LOC107961761 – Fasciclin-like arabinogalactan protein 3, Gossypium hirsutum

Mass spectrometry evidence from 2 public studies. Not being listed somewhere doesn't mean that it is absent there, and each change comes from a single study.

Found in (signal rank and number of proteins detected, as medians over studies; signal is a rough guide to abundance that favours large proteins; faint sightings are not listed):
mature pollen — #900 of 4400 (1 study)
pollen — #400 of 810 (1 study)
pollen, binucleate microspore stage — #1700 of 4500 (1 study)